NRXN1 (Neurexin-1), Homo sapiens

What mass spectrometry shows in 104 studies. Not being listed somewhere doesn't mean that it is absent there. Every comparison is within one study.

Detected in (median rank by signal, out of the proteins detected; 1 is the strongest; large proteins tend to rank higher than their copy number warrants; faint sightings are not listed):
- iPSC-derived cortical neurons | #390 of 4600 (1 study)
- cerebrospinal fluid | #170 of 750 (29 studies, middle half 150 to 290)
- hippocampal graft (Homo sapiens with Mus musculus) | #570 of 7600 (1 study)
- prefrontal cortex | #720 of 5000 (2 studies, 560 to 870)
- hCMEC/D3 cells | #710 of 3200 (1 study)
- cortical organoids | #1000 of 5400 (2 studies, 700 to 1300)
- perirhinal cortex | #970 of 4900 (1 study)
- entorhinal cortex | #970 of 4800 (1 study)
- CA1 region of hippocampus | #1000 of 5300 (1 study)
- temporal cortex | #980 of 4800 (2 studies, 870 to 1100)
- cerebral cortex | #1100 of 5500 (5 studies, 840 to 1300)
- foreskin fibroblasts | #1100 of 4800 (1 study)
- vitreous humor | #430 of 640 (1 study)
- saliva | #590 of 1000 (1 study)
- aqueous humor | #750 of 1500 (2 studies, 450 to 1000)
- occipital cortex | #1300 of 3800 (1 study)
- brain | #1500 of 4500 (4 studies, 160 to 3500)
- hippocampus | #1500 of 4200 (3 studies, 1200 to 1600)
- temporal lobe | #1400 of 3800 (1 study)
- induced neurons | #1900 of 6900 (4 studies, 1600 to 5200)
- parietal cortex | #1400 of 3700 (1 study)
- iPSC-derived dopaminergic neurons | #2200 of 8800 (1 study)
- cerebellum | #1500 of 3700 (5 studies, 1100 to 2200)
- frontal cortex | #1500 of 3900 (4 studies, 850 to 1800)
- medulloblastoma tumor | #2500 of 8300 (1 study)
- midbrain organoids | #2200 of 6300 (1 study)
- iPSC-derived neural cells | #2600 of 8300 (1 study)
- middle temporal gyrus | #1600 of 3200 (1 study)
- iPSC-derived neurons | #2400 of 6800 (4 studies, 1600 to 3800)
- medulloblastoma | #2600 of 7700 (2 studies, 2400 to 2800)
- sensorimotor cortex | #1800 of 3200 (1 study)
- substantia nigra | #2200 of 5000 (2 studies, 1500 to 2900)
- cerebral organoids | #2600 of 6800 (4 studies, 1300 to 4500)
- Purkinje cells | #1900 of 3400 (1 study)
- pluripotent stem cell-derived neurons | #2100 of 4100 (1 study)
- dorsolateral prefrontal cortex | #1800 of 2800 (1 study)
- motor cortex | #2000 of 3000 (1 study)
- TT cells | #3300 of 8100 (1 study)
- dentate gyrus | #2600 of 4900 (1 study)
- pheochromocytoma cells | #2300 of 3600 (1 study)
- olfactory bulb | #2300 of 3300 (1 study)
- COR-L24 cells | #5000 of 8500 (1 study)
- embryoid bodies | #5600 of 9500 (1 study)
- SH-SY5Y cells | #5400 of 8500 (2 studies, 4600 to 6100)
- induced pluripotent stem cells | #5600 of 8800 (2 studies, 5500 to 5700)
- iPSC-derived neuronal cells | #5300 of 7600 (1 study)
- Merkel cell carcinoma xenograft tumor (Homo sapiens with Mus musculus) | #7000 of 11000 (1 study)

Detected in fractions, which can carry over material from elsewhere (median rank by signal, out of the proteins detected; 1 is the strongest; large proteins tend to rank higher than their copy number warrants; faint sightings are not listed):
- cerebrospinal fluid, depleted of abundant proteins | #100 of 750 (3 studies, 90 to 140)
- cerebral organoids, extracellular vesicles | #140 of 1300 (1 study)
- cerebrospinal fluid, extracellular vesicles | #140 of 1300 (1 study)
- cerebrospinal fluid, bead-enriched fraction | #120 of 880 (1 study)
- angular gyrus, sarkosyl-insoluble fraction | #480 of 7500 (1 study)
- cerebral cortex, synaptoneurosomes | #510 of 5400 (1 study)
- ARH-77 cells, cell surface | #440 of 2500 (1 study)
- angular gyrus, Sarkosyl-soluble fraction | #760 of 4000 (1 study)
- L363 cells, cell surface | #830 of 3000 (1 study)

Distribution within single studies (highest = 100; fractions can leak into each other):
- TT cells 100, COR-L24 cells 41, SU.86.86 cells 8, KYSE-270 cells 4

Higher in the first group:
- myelomeningocele vs healthy fetuses — amniotic fluid supernatant from human fetal pregnancies — quantified only in myelomeningocele (n=18)
- Alzheimer's disease vs age-matched controls — angular gyrus of human brain, sarkosyl-insoluble fraction — 1.7× (n=44)
- development group (neonates and infants) vs children and adults — brain microvessels isolated from post-mortem human cortex — 3.2× (n=10)
- cortical organoids (IDMA medium) vs undifferentiated iPSCs — 10-week cortical organoids differentiated from human induced pluripotent stem cells vs human induced pluripotent stem cells (UCLiOO017-A-1 line) — quantified only in IDMA organoid (n=3)
- cortical organoids (BrainPhys medium) vs undifferentiated iPSCs — 10-week cortical organoids differentiated from human induced pluripotent stem cells vs human induced pluripotent stem cells (UCLiOO017-A-1 line) — quantified only in BrainPhys organoid (n=3)
- 14 days of differentiation (PBS) vs undifferentiated — human neural stem cells differentiated in culture for 14 days vs human neural stem cells in culture — 3× (n=3)
- Ngn2-induced neurons (18 days) vs hiPSCs — human hiPSC-derived Ngn2-induced neurons vs human hiPSCs — 25× (n=2)
- day 6 vs day 0 of neuronal differentiation — H9 human embryonic stem cells differentiating into induced neurons by NGN2 induction — 1.6× (n=2)
- day 8 vs day 0 of neuronal differentiation — H9 human embryonic stem cells differentiating into induced neurons by NGN2 induction — 2.3× (n=2)
- day 10 vs day 0 of neuronal differentiation — H9 human embryonic stem cells differentiating into induced neurons by NGN2 induction — 3.2× (n=2)
- day 12 vs day 0 of neuronal differentiation — H9 human embryonic stem cells differentiating into induced neurons by NGN2 induction — 3.9× (n=2)
- 9 days of differentiation vs undifferentiated iPSCs — human iPSC-derived NGN2-induced glial-free excitatory neurons (igNeurons) differentiated from iPSCs — quantified only in Day 9 (n=3)
- day 15 vs day 9 of differentiation — human iPSC-derived NGN2-induced glial-free excitatory neurons (igNeurons) differentiated from iPSCs — 1.5× (n=3)
- day 40 neurons vs undifferentiated iPSCs — human iPSC-derived NGN2-induced glial-free excitatory neurons (igNeurons) differentiated from iPSCs — quantified only in Day 40 (n=3)
- day 7 of neuronal differentiation vs undifferentiated iPSCs — human KOLF2.1J iPSCs differentiated into neurons in culture — 8.5× (n=5)
- day 10 of neuronal differentiation vs undifferentiated iPSCs — human KOLF2.1J iPSCs differentiated into neurons in culture — 9.2× (n=5)
- day 14 of neuronal differentiation vs undifferentiated iPSCs — human KOLF2.1J iPSCs differentiated into neurons in culture — 13× (n=5)
- day 21 of neuronal differentiation vs undifferentiated iPSCs — human KOLF2.1J iPSCs differentiated into neurons in culture — 18× (n=5)
- day 28 of neuronal differentiation vs undifferentiated iPSCs — human KOLF2.1J iPSCs differentiated into neurons in culture — 21× (n=5)
- day 15 of differentiation vs day 0, wild type — human LUHMES cells differentiated towards neurons in culture — quantified only in WT day 15 (n=3)
- differentiated vs undifferentiated, wild type — human SH-SY5Y neuroblastoma cells — quantified only in Diff WT (n=3)
- retinoic acid in 3% FBS for 6 days vs undifferentiated — human SH-SY5Y neuroblastoma cells — 1.7× (n=3)
- day 60 vs day 40 — intact dorsal forebrain-enriched telencephalic organoids grown from human H9 embryonic stem cells — 1.3× (n=3)
- day 90 vs day 60 — intact dorsal forebrain-enriched telencephalic organoids grown from human H9 embryonic stem cells — 1.3× (n=3)

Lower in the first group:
- day 1 vs day 0 of neuronal differentiation — H9 human embryonic stem cells differentiating into induced neurons by NGN2 induction — 1.5× (n=2)
- day 2 vs day 0 of neuronal differentiation — H9 human embryonic stem cells differentiating into induced neurons by NGN2 induction — 2.2× (n=2)
- day 4 vs day 0 of neuronal differentiation — H9 human embryonic stem cells differentiating into induced neurons by NGN2 induction — 1.4× (n=2)
- H1N1 (MOI 5, 5 days) vs mock infection — human iPSC-derived (KOLF2.1J) neurons differentiated for 21 days — 1.7× (n=3)
- HSV-1 (MOI 0.1, 5 days) vs mock infection — human iPSC-derived (KOLF2.1J) neurons differentiated for 21 days — 2.4× (n=3)
- HSV-1 (MOI 1, 5 days) vs mock infection — human iPSC-derived (KOLF2.1J) neurons differentiated for 21 days — 2.4× (n=3)
- HSV-1 (MOI 5, 5 days) vs mock infection — human iPSC-derived (KOLF2.1J) neurons differentiated for 21 days — 2.2× (n=3)
- fragile X syndrome vs control — neurons differentiated from human pluripotent stem cells — 2× (n=4)
- CKD stage 5 vs healthy controls — urine of adult people — 8.9× (n=6)
- CKD stage 5 vs CKD stage 1 — urine of adult people — 5.8× (n=9)

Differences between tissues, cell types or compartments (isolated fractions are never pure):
- isolated cerebral vessels vs bulk cortical tissue — cortical brain tissue of healthy adult humans — 4.1× lower (n=4)
- white matter vs cortex in control brain — laser-microdissected formalin-fixed post-mortem human brain tissue — 4.9× lower (n=3)